Protein abundance in cycling (G1) human acute myeloid leukemia cells (1 to 264 of 4764)

Human acute myeloid leukemia cells were separated by cell-cycle state, and the cycling fraction in G1 was analysed as whole-cell lysate. The study compares these cells with quiescent G0 cells, which are enriched for leukemic stem cell function and rely on ferritinophagy, the NCOA4-mediated autophagic breakdown of ferritin that releases iron.

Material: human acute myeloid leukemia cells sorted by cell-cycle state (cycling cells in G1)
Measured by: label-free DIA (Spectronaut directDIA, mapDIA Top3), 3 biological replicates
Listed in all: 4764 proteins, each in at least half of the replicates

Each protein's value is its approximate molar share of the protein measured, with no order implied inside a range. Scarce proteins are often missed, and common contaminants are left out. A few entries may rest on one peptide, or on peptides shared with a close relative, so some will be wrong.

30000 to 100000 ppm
Gene,Accession,Protein name
H2AC20/H2AC18,Q16777,Histone H2A type 2-C
H4C1,P62805,Histone H4

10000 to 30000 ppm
Symbol,Accession,Protein name
ACTB/ACTG1,P60709,"Actin, cytoplasmic 1"
ENO1,P06733,Alpha-enolase
H1-4,P10412,Histone H1.4
H1-5,P16401,Histone H1.5
H3-3A,P84243,Histone H3.3
RPS27A,P62979,Ubiquitin-ribosomal protein eS31 fusion protein

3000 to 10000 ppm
Symbol,Protein id,Description
EEF1A1,P68104,Elongation factor 1-alpha 1
GAPDH,P04406,Glyceraldehyde-3-phosphate dehydrogenase
GSTP1,P09211,Glutathione S-transferase P
H2BC12/H2BC12L/H2BC5/…,O60814,Histone H2B type 1-K
HNRNPA2B1,P22626,Heterogeneous nuclear ribonucleoproteins A2/B1
HNRNPC,P07910,Heterogeneous nuclear ribonucleoproteins C1/C2
HNRNPK,P61978,Heterogeneous nuclear ribonucleoprotein K
LCP1,P13796,Plastin-2
MACROH2A1,O75367,Core histone macro-H2A.1
MIF,P14174,Macrophage migration inhibitory factor
PPIA,P62937,Peptidyl-prolyl cis-trans isomerase A
PRDX1,Q06830,Peroxiredoxin-1
STMN1,P16949,Stathmin
TAGLN2,P37802,Transgelin-2
TUBA1B,P68363,Tubulin alpha-1B chain
TUBB,P07437,Tubulin beta chain
TUBB4B,P68371,Tubulin beta-4B chain

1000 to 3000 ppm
Gene,Accession,Description
ACTBL2,Q562R1,Beta-actin-like protein 2
AHCY,P23526,Adenosylhomocysteinase
ALDOA,P04075,Fructose-bisphosphate aldolase A
ANP32A,P39687,Acidic leucine-rich nuclear phosphoprotein 32 family member A
ANXA1,P04083,Annexin A1
ANXA6,P08133,Annexin A6
ARPC4,P59998,Actin-related protein 2/3 complex subunit 4
ATIC,P31939,Bifunctional purine biosynthesis protein ATIC
ATP5F1A,P25705,"ATP synthase F(1) complex subunit alpha, mitochondrial"
ATP5F1B,P06576,"ATP synthase F(1) complex subunit beta, mitochondrial"
CALM1/CALM2/CALM3,P0DP23,Calmodulin-1
CALR,P27797,Calreticulin
CANX,P27824,Calnexin
CAT,P04040,Catalase
CCT3,P49368,T-complex protein 1 subunit gamma
CFL1,P23528,Cofilin-1
CLIC1,O00299,Chloride intracellular channel protein 1
COX4I1,P13073,"Cytochrome c oxidase subunit 4 isoform 1, mitochondrial"
CTSD,P07339,Cathepsin D
EEF1G,P26641,Elongation factor 1-gamma
EEF2,P13639,Elongation factor 2
EIF4A1,P60842,Eukaryotic initiation factor 4A-I
ENO2,P09104,Gamma-enolase
H1-1,Q02539,Histone H1.1
H2AC21,Q8IUE6,Histone H2A type 2-B
H2AZ1/H2AZ2,P0C0S5,Histone H2A.Z
H2BC11/H2BC17/H2BC3/…,P06899,Histone H2B type 1-J
H3-7,Q5TEC6,Histone H3-7
HMGB1,P09429,High mobility group protein B1
HMGB2,P26583,High mobility group protein B2
HNRNPA1,P09651,Heterogeneous nuclear ribonucleoprotein A1
HNRNPU,Q00839,Heterogeneous nuclear ribonucleoprotein U
HSP90AB1,P08238,Heat shock protein HSP 90-beta
HSP90B1,P14625,Endoplasmin
HSPA5,P11021,Endoplasmic reticulum chaperone BiP
HSPA9,P38646,"Stress-70 protein, mitochondrial"
HSPD1,P10809,"60 kDa heat shock protein, mitochondrial"
HSPE1,P61604,"10 kDa heat shock protein, mitochondrial"
IDH2,P48735,"Isocitrate dehydrogenase [NADP], mitochondrial"
ILF2,Q12905,Interleukin enhancer-binding factor 2
LDHA,P00338,L-lactate dehydrogenase A chain
LDHB,P07195,L-lactate dehydrogenase B chain
LMNB1,P20700,Lamin-B1
MDH2,P40926,"Malate dehydrogenase, mitochondrial"
MGST1,P10620,Microsomal glutathione S-transferase 1
MSN,P26038,Moesin
MT-CO2,P00403,Cytochrome c oxidase subunit 2
MYL12B/MYL12A,O14950,Myosin regulatory light chain 12B
MYL6,P60660,Myosin light polypeptide 6
NCL,P19338,Nucleolin
NME2,P22392,Nucleoside diphosphate kinase B
NPM1,P06748,Nucleophosmin
PCBP2,Q15366,Poly(rC)-binding protein 2
PCNA,P12004,Proliferating cell nuclear antigen
PDIA3,P30101,Protein disulfide-isomerase A3
PDIA6,Q15084,Protein disulfide-isomerase A6
PFN1,P07737,Profilin-1
PGD,P52209,"6-phosphogluconate dehydrogenase, decarboxylating"
PGK1,P00558,Phosphoglycerate kinase 1
PHB1,P35232,Prohibitin 1
PKM,P14618,Pyruvate kinase PKM
PLIN3,O60664,Perilipin-3
PPIB,P23284,Peptidyl-prolyl cis-trans isomerase B
PPP2CA,P67775,Serine/threonine-protein phosphatase 2A catalytic subunit alpha isoform
PRDX5,P30044,"Peroxiredoxin-5, mitochondrial"
PSMC3,P17980,26S proteasome regulatory subunit 6A
RAC1,P63000,Ras-related C3 botulinum toxin substrate 1
RAC2,P15153,Ras-related C3 botulinum toxin substrate 2
RACK1,P63244,Small ribosomal subunit protein RACK1
RAN,P62826,GTP-binding nuclear protein Ran
RBMX,P38159,"RNA-binding motif protein, X chromosome"
RPL12,P30050,Large ribosomal subunit protein uL11
RPL13,P26373,Large ribosomal subunit protein eL13
RPL15,P61313,Large ribosomal subunit protein eL15
RPL17,P18621,Large ribosomal subunit protein uL22
RPL18,Q07020,Large ribosomal subunit protein eL18
RPL22,P35268,Large ribosomal subunit protein eL22
RPL26,P61254,Large ribosomal subunit protein uL24
RPL27,P61353,Large ribosomal subunit protein eL27
RPL27A,P46776,Large ribosomal subunit protein uL15
RPL31,P62899,Large ribosomal subunit protein eL31
RPL4,P36578,Large ribosomal subunit protein uL4
RPL6,Q02878,Large ribosomal subunit protein eL6
RPL7,P18124,Large ribosomal subunit protein uL30
RPL7A,P62424,Large ribosomal subunit protein eL8
RPL8,P62917,Large ribosomal subunit protein uL2
RPLP1,P05386,Large ribosomal subunit protein P1
RPLP2,P05387,Large ribosomal subunit protein P2
RPS11,P62280,Small ribosomal subunit protein uS17
RPS13,P62277,Small ribosomal subunit protein uS15
RPS14,P62263,Small ribosomal subunit protein uS11
RPS15A,P62244,Small ribosomal subunit protein uS8
RPS16,P62249,Small ribosomal subunit protein uS9
RPS18,P62269,Small ribosomal subunit protein uS13
RPS2,P15880,Small ribosomal subunit protein uS5
RPS25,P62851,Small ribosomal subunit protein eS25
RPS3,P23396,Small ribosomal subunit protein uS3
RPS3A,P61247,Small ribosomal subunit protein eS1
RPS4X,P62701,"Small ribosomal subunit protein eS4, X isoform"
RPS6,P62753,Small ribosomal subunit protein eS6
RPS7,P62081,Small ribosomal subunit protein eS7
RPS8,P62241,Small ribosomal subunit protein eS8
RPS9,P46781,Small ribosomal subunit protein uS4
RPSA,P08865,Small ribosomal subunit protein uS2
SERPINB1,P30740,Leukocyte elastase inhibitor
SET,Q01105,Protein SET
SH3BGRL3,Q9H299,SH3 domain-binding glutamic acid-rich-like protein 3
SLC25A3,Q00325,Solute carrier family 25 member 3
SNRPD3,P62318,Small nuclear ribonucleoprotein Sm D3
SRSF1,Q07955,Serine/arginine-rich splicing factor 1
SRSF3,P84103,Serine/arginine-rich splicing factor 3
TALDO1,P37837,Transaldolase
TKT,P29401,Transketolase
TPI1,P60174,Triosephosphate isomerase
TPM3,P06753,Tropomyosin alpha-3 chain
TXN,P10599,Thioredoxin
VCP,P55072,Transitional endoplasmic reticulum ATPase
VIM,P08670,Vimentin
XRCC6,P12956,X-ray repair cross-complementing protein 6
YWHAB,P31946,14-3-3 protein beta/alpha
YWHAZ,P63104,14-3-3 protein zeta/delta

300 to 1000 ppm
Gene name,Protein id,Protein
ACTN4,O43707,Alpha-actinin-4
AK2,P54819,"Adenylate kinase 2, mitochondrial"
AKR1A1,P14550,Aldo-keto reductase family 1 member A1
ALYREF,Q86V81,THO complex subunit 4
APEX1,P27695,DNA repair nuclease/redox regulator APEX1
ATP5MG,O75964,"ATP synthase F(0) complex subunit g, mitochondrial"
ATP5PD,O75947,"ATP synthase peripheral stalk subunit d, mitochondrial"
ATP5PO,P48047,"ATP synthase peripheral stalk subunit OSCP, mitochondrial"
C1QBP,Q07021,"Complement component 1 Q subcomponent-binding protein, mitochondrial"
CAP1,Q01518,Adenylyl cyclase-associated protein 1
CAPG,P40121,Macrophage-capping protein
CAPZB,P47756,F-actin-capping protein subunit beta
CCT4,P50991,T-complex protein 1 subunit delta
COX5B,P10606,"Cytochrome c oxidase subunit 5B, mitochondrial"
CS,O75390,"Citrate synthase, mitochondrial"
CSTB,P04080,Cystatin-B
DARS1,P14868,"Aspartate--tRNA ligase, cytoplasmic"
DDX17,Q92841,Probable ATP-dependent RNA helicase DDX17
DDX39A,O00148,ATP-dependent RNA helicase DDX39A
EEF1B2,P24534,Elongation factor 1-beta
EIF5A,P63241,Eukaryotic translation initiation factor 5A-1
ERP29,P30040,Endoplasmic reticulum resident protein 29
ETFA,P13804,"Electron transfer flavoprotein subunit alpha, mitochondrial"
ETFB,P38117,Electron transfer flavoprotein subunit beta
FABP5,Q01469,Fatty acid-binding protein 5
FEN1,P39748,Flap endonuclease 1
FKBP1A,P62942,Peptidyl-prolyl cis-trans isomerase FKBP1A
GPI,P06744,Glucose-6-phosphate isomerase
GSN,P06396,Gelsolin
HADHA,P40939,"Trifunctional enzyme subunit alpha, mitochondrial"
HMGA1,P17096,High mobility group protein HMG-I/HMG-Y
HNRNPH1,P31943,Heterogeneous nuclear ribonucleoprotein H
HNRNPL,P14866,Heterogeneous nuclear ribonucleoprotein L
HNRNPM,P52272,Heterogeneous nuclear ribonucleoprotein M
HNRNPR,O43390,Heterogeneous nuclear ribonucleoprotein R
HNRNPUL2,Q1KMD3,Heterogeneous nuclear ribonucleoprotein U-like protein 2
HP1BP3,Q5SSJ5,Heterochromatin protein 1-binding protein 3
HPRT1,P00492,Hypoxanthine-guanine phosphoribosyltransferase
HSP90AA1,P07900,Heat shock protein HSP 90-alpha
HSPA8,P11142,Heat shock cognate 71 kDa protein
IDH1,O75874,Isocitrate dehydrogenase [NADP] cytoplasmic
ILF3,Q12906,Interleukin enhancer-binding factor 3
IMPDH2,P12268,Inosine-5'-monophosphate dehydrogenase 2
KHDRBS1,Q07666,"KH domain-containing, RNA-binding, signal transduction-associated protein 1"
KHSRP,Q92945,Far upstream element-binding protein 2
KPNB1,Q14974,Importin subunit beta-1
LASP1,Q14847,LIM and SH3 domain protein 1
LGALS1,P09382,Galectin-1
LMNB2,Q03252,Lamin-B2
MCM2,P49736,DNA replication licensing factor MCM2
MCM3,P25205,DNA replication licensing factor MCM3
MCM7,P33993,DNA replication licensing factor MCM7
MDH1,P40925,"Malate dehydrogenase, cytoplasmic"
MYH9,P35579,Myosin-9
NONO,Q15233,Non-POU domain-containing octamer-binding protein
PABPC1,P11940,Polyadenylate-binding protein 1
PARP1,P09874,Poly [ADP-ribose] polymerase 1
PCBP1,Q15365,Poly(rC)-binding protein 1
PEBP1,P30086,Phosphatidylethanolamine-binding protein 1
PGAM1,P18669,Phosphoglycerate mutase 1
POTEF,A5A3E0,POTE ankyrin domain family member F
PRDX2,P32119,Peroxiredoxin-2
PRDX3,P30048,"Thioredoxin-dependent peroxide reductase, mitochondrial"
PRDX6,P30041,Peroxiredoxin-6
PSMA5,P28066,Proteasome subunit alpha type-5
PSMA6,P60900,Proteasome subunit alpha type-6
PTBP1,P26599,Polypyrimidine tract-binding protein 1
PTGES3,Q15185,Prostaglandin E synthase 3
RAB11B,Q15907,Ras-related protein Rab-11B
RAB1B,Q9H0U4,Ras-related protein Rab-1B
RAB7A,P51149,Ras-related protein Rab-7a
RCC2,Q9P258,Protein RCC2
RHOA,P61586,Transforming protein RhoA
RPL10,P27635,Large ribosomal subunit protein uL16
RPL10A,P62906,Large ribosomal subunit protein uL1
RPL11,P62913,Large ribosomal subunit protein uL5
RPL13A,P40429,Large ribosomal subunit protein uL13
RPL14,P50914,Large ribosomal subunit protein eL14
RPL18A,Q02543,Large ribosomal subunit protein eL20
RPL19,P84098,Large ribosomal subunit protein eL19
RPL21,P46778,Large ribosomal subunit protein eL21
RPL23,P62829,Large ribosomal subunit protein uL14
RPL23A,P62750,Large ribosomal subunit protein uL23
RPL3,P39023,Large ribosomal subunit protein uL3
RPL30,P62888,Large ribosomal subunit protein eL30
RPL34,P49207,Large ribosomal subunit protein eL34
RPL35,P42766,Large ribosomal subunit protein uL29
RPL35A,P18077,Large ribosomal subunit protein eL33
RPL36,Q9Y3U8,Large ribosomal subunit protein eL36
RPL5,P46777,Large ribosomal subunit protein uL18
RPLP0,P05388,Large ribosomal subunit protein uL10
RPS12,P25398,Small ribosomal subunit protein eS12
RPS19,P39019,Small ribosomal subunit protein eS19
RPS20,P60866,Small ribosomal subunit protein uS10
RPS5,P46782,Small ribosomal subunit protein uS7
RUVBL2,Q9Y230,RuvB-like 2
SFPQ,P23246,"Splicing factor, proline- and glutamine-rich"
SH3BGRL,O75368,Adapter SH3BGRL
SLC25A5,P05141,ADP/ATP translocase 2
SND1,Q7KZF4,Staphylococcal nuclease domain-containing protein 1
SNRPD1,P62314,Small nuclear ribonucleoprotein Sm D1
SNU13,P55769,NHP2-like protein 1
SOD1,P00441,Superoxide dismutase [Cu-Zn]
SRP14,P37108,Signal recognition particle 14 kDa protein
SRSF2,Q01130,Serine/arginine-rich splicing factor 2
SRSF6,Q13247,Serine/arginine-rich splicing factor 6
SRSF7,Q16629,Serine/arginine-rich splicing factor 7
ST13,P50502,Hsc70-interacting protein
SUB1,P53999,Activated RNA polymerase II transcriptional coactivator p15
TCP1,P17987,T-complex protein 1 subunit alpha
TUFM,P49411,"Elongation factor Tu, mitochondrial"
UBE2I,P63279,SUMO-conjugating enzyme UBC9
UBE2L3,P68036,Ubiquitin-conjugating enzyme E2 L3
UBE2N,P61088,Ubiquitin-conjugating enzyme E2 N
VDAC1,P21796,Non-selective voltage-gated ion channel VDAC1
XRCC5,P13010,X-ray repair cross-complementing protein 5
YWHAE,P62258,14-3-3 protein epsilon
YWHAG,P61981,14-3-3 protein gamma

Core histones lead the list, followed by actin, tubulins, glycolytic enzymes such as alpha-enolase and GAPDH, and hnRNP proteins, as expected for a nucleated, proliferating cell lysate. Hematopoietic proteins such as plastin-2 (LCP1) and leukocyte elastase inhibitor (SERPINB1) also rank high.